Sus scrofa CYLD (Ubiquitin carboxyl-terminal hydrolase CYLD)

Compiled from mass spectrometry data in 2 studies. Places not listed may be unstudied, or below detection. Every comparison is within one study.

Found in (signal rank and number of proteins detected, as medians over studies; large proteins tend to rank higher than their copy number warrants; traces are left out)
fermented sausage (Sus scrofa with Lactococcus lactis)	#320 of 1900 (1 study)
caudate nucleus	#2200 of 5100 (1 study)
cerebral cortex	#2900 of 4600 (1 study)